**araA (L-arabinose isomerase) in Bacteroides thetaiotaomicron [Q8AAW1]**

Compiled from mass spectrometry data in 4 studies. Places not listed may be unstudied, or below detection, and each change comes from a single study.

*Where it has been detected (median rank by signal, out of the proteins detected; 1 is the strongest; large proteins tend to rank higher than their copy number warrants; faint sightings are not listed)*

  cultured cells (Bacteroides thetaiotaomicron with Agathobacter rectalis) [no. 490 of 2000 (1 study)]
  cultured cells [no. 550 of 1900 (4 studies, 220 to 1000)]

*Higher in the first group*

  mucin vs glucose as sole carbon source, in Bacteroides thetaiotaomicron VPI-5482 cultures in minimal medium: 2.7× (n=3)
  soy protein vs glucose as sole carbon source, in Bacteroides thetaiotaomicron VPI-5482 cultures in minimal medium: 6.8× (n=3)

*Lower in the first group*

  BT1221 (G6PDH) deletion vs wild type, in whole cells of Bacteroides thetaiotaomicron VPI-5482: 1.7× (n=6)